== Plasmodium berghei PBANKA_1035900 (glycerophosphodiester phosphodiesterase, putative) ==

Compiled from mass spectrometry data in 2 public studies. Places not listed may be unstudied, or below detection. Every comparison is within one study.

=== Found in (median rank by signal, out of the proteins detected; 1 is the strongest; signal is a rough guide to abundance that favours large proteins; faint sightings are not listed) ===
  zygotes [no. 780 of 1200 (1 study)]
  salivary gland (Anopheles gambiae with Plasmodium berghei) [no. 1800 of 3000 (1 study)]

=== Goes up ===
  Plasmodium berghei infection vs uninfected — salivary glands of adult female Anopheles gambiae mosquitoes — quantified only in P. berghei infected (n=3)